== Staphylococcus aureus coaE, Dephospho-CoA kinase [Q2FG49] ==

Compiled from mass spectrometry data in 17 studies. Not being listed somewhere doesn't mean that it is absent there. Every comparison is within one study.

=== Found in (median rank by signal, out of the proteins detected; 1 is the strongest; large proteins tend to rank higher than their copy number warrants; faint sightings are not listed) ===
- cultured cells [#510 of 1400 (16 studies, middle half 460 to 600)]

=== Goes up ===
- Staphylococcus aureus USA300 JE2 strains grown in Mueller-Hinton broth; monensin-resistant mutant 2 vs susceptible parent strain: 1.3× (n=2)
- Staphylococcus aureus USA300 Lac (JE2) cells; 6 µM L15 (5 h) vs DMSO: 2.5× (n=4)
- Staphylococcus aureus JE2 (MRSA) cultures grown on agar; growth on bovine serum vs growth on BHI: 1.8× (n=5)

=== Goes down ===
- secreted proteins from Staphylococcus aureus USA300 LAC cultures grown in TSB; 16 h vs 3 h of growth: 1.8× (n=4)
- Staphylococcus aureus USA300 JE2 cultures in BHI broth; cefazolin (16 µg/mL) vs untreated: 1.6× (n=3)
- Staphylococcus aureus JE2 (MRSA) cultures grown on agar; growth in milk vs growth on bovine serum: 1.8× (n=5)